**B6TVW2 (Germin-like protein), Zea mays**

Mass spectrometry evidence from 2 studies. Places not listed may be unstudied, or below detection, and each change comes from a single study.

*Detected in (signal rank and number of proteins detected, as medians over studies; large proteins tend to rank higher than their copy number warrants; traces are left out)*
• root [no. 1500 of 5200 (1 study)]

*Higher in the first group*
• callus induced from immature embryo (one month) vs immature embryo, in callus induced in culture from immature zygotic embryos of maize Tuxpeño VS-535 vs immature zygotic embryos of maize Tuxpeño VS-535: quantified only in Callus from immature (n=3)
• callus induced from mature embryo (one month) vs mature embryo, in callus induced in culture from mature zygotic embryos of maize Tuxpeño VS-535 vs mature zygotic embryos of maize Tuxpeño VS-535: quantified only in Callus from mature (n=3)